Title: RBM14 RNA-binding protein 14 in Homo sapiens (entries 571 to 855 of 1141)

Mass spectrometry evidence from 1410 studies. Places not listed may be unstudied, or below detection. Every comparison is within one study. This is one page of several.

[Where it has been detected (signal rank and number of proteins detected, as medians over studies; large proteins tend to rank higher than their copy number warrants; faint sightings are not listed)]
  dermal fibroblasts | #1100 of 5300 (10 studies, middle half 780 to 1600)
  kidney organoids | #940 of 3800 (2 studies, 410 to 1500)
  monocyte-derived macrophages | #1100 of 5000 (8 studies, middle half 920 to 1400)
  thyroid gland | #960 of 4000 (3 studies, 900 to 1800)
  AMO-1 cells | #960 of 3900 (2 studies, 430 to 1500)
  VL-17A cells | #1200 of 6100 (1 study)
  cortical neurons | #710 of 2200 (1 study)
  pancreatic β-like cell spheroids | #740 of 2400 (1 study)
  kidney | #900 of 3400 (6 studies, 630 to 1500)
  Hs 766T cells | #750 of 2400 (2 studies, 680 to 820)
  kidney tubulointerstitium | #1300 of 6800 (1 study)
  urinary bladder | #1000 of 4600 (1 study)
  triple-negative breast cancer cells | #730 of 2300 (1 study)
  HPAC cells | #760 of 2400 (3 studies, 490 to 810)
  Huh7 cells (Homo sapiens with Poliovirus) | #650 of 1800 (1 study)
  intermediate monocytes | #1000 of 4100 (1 study)
  tumor-associated macrophages | #1100 of 4700 (2 studies, 340 to 1800)
  myoblasts | #910 of 3400 (1 study)
  cardiac organoids | #1100 of 5200 (2 studies, 1100 to 1200)
  pelvis bone marrow | #1200 of 5500 (1 study)
  MNT-1 cells | #1200 of 5800 (2 studies, 790 to 1600)
  Caki-1 cells | #840 of 2800 (2 studies, 610 to 1100)
  HGEK-16 gingival keratinocytes (Homo sapiens with Aggregatibacter aphrophilus with Aggregatibacter actinomycetemcomitans) | #920 of 3300 (1 study)
  RC-K8 cells | #1400 of 7800 (1 study)
  colorectal tumor | #1000 of 4000 (5 studies, 670 to 1400)
  microglia | #1400 of 7200 (1 study)
  intestine | #780 of 2400 (2 studies, 300 to 1300)
  blood neutrophils | #1000 of 3900 (8 studies, middle half 900 to 1300)
  pancreatic tumor | #1200 of 5100 (4 studies, 870 to 1500)
  HCT-15 cells | #1200 of 5900 (2 studies, 1100 to 1400)
  HaCaT cells (Homo sapiens with Human alphaherpesvirus 1) | #1200 of 5800 (1 study)
  iPSC-derived myoblasts | #1200 of 5700 (1 study)
  BT-20 cells | #1300 of 6000 (2 studies, 750 to 1800)
  colon organoids | #940 of 3300 (3 studies, 230 to 1000)
  skin fibroblasts | #1000 of 4100 (9 studies, middle half 720 to 1300)
  proximal tubular epithelial cells | #1300 of 6400 (1 study)
  articular chondrocytes | #1400 of 7200 (1 study)
  H292 cells | #670 of 1700 (1 study)
  iPSC-derived midbrain dopaminergic neurons | #1400 of 6800 (2 studies, 910 to 1800)
  mammary epithelial and breast cancer cell lines | #1100 of 4300 (1 study)
  myoblasts (Homo sapiens with Zika virus) | #940 of 3300 (1 study)
  2102Ep cells | #930 of 3200 (1 study)
  trophoblast stem cells | #1200 of 5200 (2 studies)
  OCI cells | #890 of 2900 (1 study)
  SiHa cells | #630 of 1400 (1 study)
  dental pulp stem cells | #1100 of 4400 (1 study)
  CD8+ T cell clones | #890 of 2800 (1 study)
  JSQ-3 cells | #950 of 3300 (1 study)
  HFE cells | #680 of 1700 (1 study)
  monocyte-derived mature dendritic cells (Homo sapiens with Human alphaherpesvirus 1) | #1100 of 3900 (1 study)
  epidermis of skin equivalent | #1000 of 3700 (1 study)
  SQ20B cells | #960 of 3200 (1 study)
  monocyte-derived mature dendritic cells (Homo sapiens with Human alphaherpesvirus 2) | #1100 of 3900 (1 study)
  SW1463 cells | #1600 of 8600 (1 study)
  bone marrow mesenchymal stromal cells | #1200 of 4800 (2 studies, 1100 to 1200)
  prostate tumor xenograft | #660 of 1500 (1 study)
  mature monocyte-derived dendritic cells (Homo sapiens with human herpesvirus 1) | #1000 of 3800 (1 study)
  MDA-MB-231-LM2 cells | #1300 of 5600 (1 study)
  glomeruli | #1100 of 3800 (2 studies, 770 to 1400)
  exocrine pancreas parenchyma | #850 of 2500 (1 study)
  SCaBER cells | #1300 of 5400 (1 study)
  distal colon | #680 of 1600 (1 study)
  vertebra bone marrow | #1300 of 5400 (1 study)
  pancreatic stellate cells | #1100 of 4200 (1 study)
  cultured adipocytes | #1300 of 6000 (1 study)
  stem cell-derived islets | #1200 of 4700 (1 study)
  exocrine pancreas | #1300 of 5800 (2 studies, 1200 to 1500)
  BeWo b30 cells | #1100 of 4000 (1 study)
  gastric tumor tissue immune cells | #710 of 1600 (1 study)
  451Lu cells | #1100 of 4000 (1 study)
  HGEK-16 gingival keratinocytes | #970 of 3100 (1 study)
  OMM2.5 cells | #1000 of 3400 (1 study)
  MDA-MB-415 cells | #1100 of 4000 (1 study)
  mature monocyte-derived dendritic cells | #1100 of 3800 (1 study)
  mature monocyte-derived dendritic cells (Homo sapiens with human herpesvirus 2) | #1100 of 3800 (1 study)
  H4 neuroglioma cells | #1000 of 3500 (1 study)
  intracellular in epithelial cells (Pseudomonas aeruginosa with Homo sapiens) | #1200 of 4200 (1 study)
  HGEK-16 gingival keratinocytes (Homo sapiens with Aggregatibacter actinomycetemcomitans) | #1000 of 3300 (1 study)
  SW1710 cells | #910 of 2500 (1 study)
  alveolar type 2 epithelial cells | #930 of 2600 (1 study)
  motor cortex | #1000 of 3000 (1 study)
  rectal cancer | #1200 of 4000 (1 study)
  HGEK-16 gingival keratinocytes (Homo sapiens with Aggregatibacter aphrophilus) | #1100 of 3300 (1 study)
  AsPC-1 cells | #1200 of 4000 (3 studies, 570 to 1500)
  cardiac fibroblasts | #1100 of 3200 (2 studies, 970 to 1100)
  hippocampal graft (Homo sapiens with Mus musculus) | #1600 of 7600 (1 study)
  monocyte-derived mature dendritic cells | #1200 of 3900 (1 study)
  epithelial cells | #1000 of 2900 (1 study)
  Huh-7 Lunet cells | #970 of 2700 (1 study)
  bone marrow mesenchymal progenitor cells | #1100 of 3500 (1 study)
  air-liquid interface bronchial epithelial cultures (Homo sapiens with Rhinovirus C) | #820 of 1900 (1 study)
  liver spheroids | #1100 of 3600 (2 studies, 830 to 1500)
  UPMM2 cells | #1000 of 3000 (1 study)
  neutrophils | #1000 of 3000 (4 studies, 540 to 1900)
  granulosa cells | #1200 of 4000 (4 studies, 610 to 2100)
  proximal colon | #750 of 1600 (1 study)
  skin organoid epidermis | #1600 of 7100 (1 study)
  PANC-1 and stellate cell co-culture | #890 of 2200 (1 study)
  primary hepatocytes | #1400 of 5400 (2 studies, 1300 to 1500)
  cultured breast cell line | #1600 of 6900 (1 study)
  iPSC-derived endothelial cells | #1600 of 6700 (1 study)
  myotubes | #1200 of 3700 (2 studies, 1000 to 1300)
  Tig120 fibroblasts | #1100 of 3500 (1 study)
  gastric tumor tissue | #740 of 1500 (1 study)
  terminal ileum | #760 of 1500 (1 study)
  pancreatic ductal adenocarcinoma xenograft (Homo sapiens with Mus musculus) | #1000 of 2800 (1 study)
  pancreatic ductal adenocarcinoma cells | #740 of 1400 (1 study)
  Purkinje cells | #1100 of 3400 (1 study)
  fibroblasts (Homo sapiens with human cytomegalovirus) | #1600 of 6600 (1 study)
  podocytes | #1100 of 2900 (1 study)
  vertebra | #1500 of 5700 (1 study)
  pheochromocytoma cells | #1200 of 3600 (1 study)
  stem cell-derived cardiomyocyte aggregates | #1200 of 4000 (1 study)
  pleura | #1500 of 5500 (1 study)
  mammary xenograft tumor (Homo sapiens with Mus musculus) | #1800 of 8100 (1 study)
  prostate | #1400 of 4700 (2 studies, 1000 to 1700)
  differentiated neurons | #1100 of 3200 (1 study)
  intestinal organoid monolayers (Homo sapiens with microbial community) | #1600 of 6300 (1 study)
  SUIT-2.028 cells | #840 of 1700 (1 study)
  HCC1937 cells | #1300 of 4100 (1 study)
  breast lobules | #610 of 900 (1 study)
  gingival fibroblasts (Homo sapiens with Human alphaherpesvirus 1) | #1500 of 5200 (1 study)
  UPMD2 cells | #1100 of 3200 (1 study)
  fibroblastic foci | #1100 of 2700 (1 study)
  SCC61 cells | #1200 of 3300 (1 study)
  skin dermal-epidermal junction | #620 of 920 (1 study)
  KGN cells | #1300 of 4100 (3 studies, 1100 to 1900)
  hepatocytes | #1200 of 3500 (7 studies, 990 to 2000)
  iPSC-derived macrophages | #1400 of 4500 (4 studies, 1100 to 1800)
  esophageal epithelium | #1100 of 2500 (1 study)
  keratinocytes | #1400 of 4100 (6 studies, 400 to 2600)
  WI-38 cells | #1100 of 2500 (1 study)
  glomerulus | #920 of 1900 (3 studies, 780 to 1700)
  pelvis | #1600 of 5400 (1 study)
  cerebellum | #1300 of 3700 (4 studies, 830 to 2000)
  synovial membrane | #1800 of 7000 (1 study)
  ACH-3P cells | #1100 of 2600 (1 study)
  foreskin fibroblasts | #1200 of 3000 (3 studies, 870 to 1300)
  patient-derived tumoroids | #1800 of 6600 (1 study)
  colon mucosa | #1400 of 3700 (4 studies, 1100 to 1900)
  HepAD38 cells | #1500 of 4400 (1 study)
  cytotrophoblast progenitor cells | #1200 of 2900 (1 study)
  teratoma | #1300 of 3400 (1 study)
  glioblastoma tumor | #1300 of 3100 (1 study)
  breast | #1800 of 5900 (3 studies, 580 to 3500)
  epidermis | #1100 of 2300 (3 studies, 740 to 1300)
  kidney cortex | #1300 of 3100 (3 studies, 450 to 1800)
  skeletal muscle myotubes | #1400 of 3400 (2 studies, 1200 to 1600)
  skin | #1500 of 4200 (6 studies, 1000 to 3300)
  ileum | #1400 of 3500 (1 study)
  LN-18 cells | #1100 of 2300 (1 study)
  gingiva | #910 of 1400 (1 study)
  liver | #1700 of 4700 (20 studies, middle half 1200 to 2300)
  OE19 cells | #1400 of 3200 (1 study)
  entorhinal cortex | #1700 of 4800 (1 study)
  skull | #1600 of 4200 (2 studies, 1500 to 1600)
  organotypic epidermis | #2000 of 6700 (1 study)
  bone marrow stromal stem cells | #1500 of 3700 (1 study)
  intestinal epithelial cell monolayers | #1800 of 5500 (1 study)
  macrophages | #1500 of 3600 (2 studies)
  menstrual blood-derived mesenchymal stem cells | #880 of 1300 (1 study)
  tubulointerstitium | #880 of 1300 (1 study)
  QH cells | #1500 of 3500 (1 study)
  iPSC-derived neural stem cells (Homo sapiens with Dengue virus) | #960 of 1500 (1 study)
  prefrontal cortex | #2300 of 8500 (1 study)
  HepaRG cells | #1200 of 2200 (1 study)
  prostate cancer organoids | #2100 of 7100 (1 study)
  lymph node | #1200 of 2000 (1 study)
  stratum corneum | #1600 of 3500 (1 study)
  ReN-derived astrocytes | #1300 of 2300 (1 study)
  brown adipocytes | #1500 of 3100 (1 study)
  brain | #1900 of 4900 (4 studies, 700 to 2800)
  high-grade glioma | #1600 of 3500 (2 studies, 1000 to 2100)
  MDA-MB-436 cells | #1100 of 1600 (1 study)
  thyroid | #1200 of 1900 (1 study)
  left atrial appendage | #1300 of 2200 (1 study)
  gastric tumor stroma | #1100 of 1500 (1 study)
  temporal cortex | #1900 of 4800 (2 studies, 1700 to 2000)
  iPSC-derived neural stem cells | #1000 of 1500 (1 study)
  paraganglioma | #1600 of 3500 (1 study)
  monocyte-derived dendritic cells | #1200 of 2100 (1 study)
  thoracic aorta | #2200 of 6800 (1 study)
  lung microvascular endothelial cells | #1800 of 4600 (1 study)
  hippocampus | #1800 of 4200 (3 studies, 1600 to 2000)
  skull bone marrow | #1800 of 4300 (1 study)
  perirhinal cortex | #1900 of 4900 (1 study)
  AML blasts | #2100 of 5800 (2 studies, 480 to 3700)
  heart left ventricle | #2100 of 5500 (3 studies, 1900 to 3000)
  subcutaneous adipose tissue | #1800 of 3900 (3 studies, 1500 to 2200)
  CA1 region of hippocampus | #2100 of 5300 (1 study)
  low-density neutrophils | #1600 of 3200 (1 study)
  BxPC-3 cells | #1700 of 3300 (3 studies, 640 to 1700)
  HFFF-TERT fibroblasts (Homo sapiens with human cytomegalovirus) | #2200 of 5800 (1 study)
  cerebral cortex | #2000 of 4600 (6 studies, 620 to 3500)
  occipital cortex | #1800 of 3800 (1 study)
  thrombus | #1400 of 2300 (1 study)
  sonicate fluid | #1600 of 2700 (1 study)
  interventricular septum | #2200 of 5400 (1 study)
  soleus muscle | #2300 of 5800 (1 study)
  meninges | #1700 of 3100 (1 study)
  meibomian gland carcinoma cells | #1900 of 3800 (1 study)
  nasal mucosa | #1900 of 4000 (1 study)
  white matter | #2100 of 4700 (2 studies, 1800 to 2500)
  hepatocyte spheroids | #1800 of 3200 (3 studies, 1700 to 2000)
  coronary artery smooth muscle cells | #1900 of 3600 (2 studies, 1900 to 2000)
  aortic smooth muscle cells | #2300 of 5300 (1 study)
  anterior lens capsule | #2400 of 5500 (1 study)
  right atrium | #2400 of 5200 (2 studies, 1800 to 2900)
  choroid plexus organoids | #2600 of 6300 (1 study)
  olfactory mucosa | #1900 of 3300 (1 study)
  adipocytes | #1900 of 3000 (1 study)
  left ventricle | #2600 of 5600 (4 studies, 2400 to 2800)
  hepatic progenitor cells | #2100 of 3400 (1 study)
  muscle-tendon tissue | #2000 of 3000 (1 study)
  bronchoalveolar lavage fluid | #2500 of 4600 (1 study)
  right atrial appendage | #2300 of 3900 (1 study)
  brainstem | #2400 of 4000 (1 study)
  aortic valve | #2300 of 3800 (1 study)
  substantia nigra | #2700 of 5000 (2 studies, 1700 to 3600)
  heart | #2500 of 4200 (3 studies, 1200 to 2500)
  bile duct | #2600 of 4600 (1 study)
  placenta barrier model | #3200 of 7000 (1 study)
  HMEC-1 cells | #2200 of 3300 (1 study)
  sperm | #2800 of 5000 (3 studies, 2000 to 4300)
  femoral artery | #2500 of 3600 (1 study)
  left atrium | #3000 of 5300 (1 study)
  parietal cortex | #2500 of 3700 (1 study)
  carotid atherosclerotic plaque | #2900 of 4400 (1 study)
  blastocyst | #3400 of 5800 (1 study)
  myocardium | #3800 of 6000 (1 study)

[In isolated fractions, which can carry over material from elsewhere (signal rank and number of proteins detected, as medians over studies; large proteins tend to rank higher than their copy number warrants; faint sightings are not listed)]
  NCI-H358 tumoroids, extracellular matrix extract | #19 of 2500 (1 study)
  H1299 cells, nuclear inclusions | #40 of 3300 (1 study)
  HEK293T cells, polyG inclusions | #25 of 520 (1 study)
  HEK293F cells, nucleus | #81 of 5100 (1 study)
  HEK293 cells, chromatin | #82 of 4500 (1 study)
  cerebral cortex, sarkosyl-insoluble fraction | #53 of 1800 (1 study)
  coronary artery endothelial cells, nucleus | #50 of 1200 (1 study)
  U2OS cells, chromatin | #96 of 3600 (2 studies, 67 to 120)
  foreskin fibroblasts, nucleus | #120 of 4500 (1 study)
  HAP1 cells, nucleus | #85 of 2400 (1 study)
  KBM-7 cells, chromatin | #100 of 3200 (1 study)
  IMR-90 cells, insoluble fraction | #160 of 7300 (1 study)
  HEK293T cells, FUS droplets | #120 of 2400 (1 study)
  SU-DHL-5 cells, chromatin | #140 of 3400 (1 study)
  Huh7 cells, nucleus | #160 of 4200 (1 study)
  U2OS cells, SDS-insoluble fraction | #86 of 1000 (1 study)
  HEK293 cells, Sarkosyl-soluble fraction | #160 of 3300 (1 study)
  REH cells, nucleus | #110 of 1400 (1 study)
  Jurkat cells, nucleus | #140 of 1900 (1 study)
  naive pluripotent stem cells, chromatin | #250 of 5600 (1 study)
  U2OS cells, nucleus | #160 of 2300 (2 studies, 130 to 200)
  BEAS-2B cells, nucleus | #200 of 3600 (1 study)
  MDA-MB-231 cells, nucleus | #240 of 4600 (1 study)
  U2OS cells, microtubule-enriched residue | #200 of 2800 (1 study)
  frontal cortex, sarkosyl-insoluble fraction | #180 of 2100 (1 study)
  KU812 cells, RNA-binding proteome | #160 of 1400 (1 study)
  RPE1 cells, chromatin | #300 of 4600 (1 study)
  HEK293 cells, polysome fractions 11-20 | #220 of 2300 (1 study)
  fibroblasts, nucleus (Homo sapiens with Murine respirovirus) | #410 of 6600 (1 study)
  NCI-H358 cells in decellularized lung scaffold, extracellular matrix extract (Homo sapiens with Rattus norvegicus) | #270 of 3000 (1 study)
  K562 cells, NP-40-soluble fraction | #390 of 5400 (1 study)
  engineered vascular tissue, ECM-enriched extract (guanidine) | #480 of 7800 (1 study)
  fibroblasts, nucleus | #460 of 6600 (1 study)
  fetal cortex cerebroids, soluble ECM fraction | #300 of 2800 (1 study)
  kidney organoids, extracellular matrix | #370 of 3500 (1 study)
  ARH-77 cells, cell surface | #310 of 2500 (1 study)
  cerebral cortex, microvessels | #490 of 6100 (1 study)
  HEK293 cells, polysome fractions 9-10 | #340 of 2900 (1 study)
  Huh7 cells, polysomes (Homo sapiens with Poliovirus) | #200 of 990 (1 study)
  keratinocytes, integrin adhesion complexes | #240 of 1500 (1 study)
  RS4;11 cells, cell surface | #340 of 2600 (1 study)
  Huh7 cells, polysomes | #210 of 990 (1 study)
  A549 cells, nucleus | #270 of 1500 (1 study)
  L363 cells, cell surface | #380 of 3000 (1 study)
  RPMI 8226 cells, cell surface | #380 of 2900 (2 studies, 340 to 410)
  MOLM-13 cells, mitochondria | #330 of 2100 (1 study)
  HCT116 cells, nucleus | #400 of 3100 (4 studies, 170 to 430)
  HEK293 cells, exported nanoparticle-condensate complexes | #370 of 2500 (1 study)
  HL-60 cells, nucleus | #300 of 1600 (2 studies, 260 to 340)
  Huh7 cells, polysomes (Homo sapiens with Dengue virus) | #220 of 880 (1 study)
  rhabdomyosarcoma cells, membranes | #510 of 4500 (1 study)
  Huh7 cells, polysomes (Homo sapiens with Zika virus) | #240 of 960 (1 study)
  HEK293F cells, sucrose cushion pellet | #350 of 2000 (1 study)
  RPE1 cells, DNA-protein cross-links | #380 of 2200 (1 study)
  PNT2 cells, membranes | #450 of 3000 (1 study)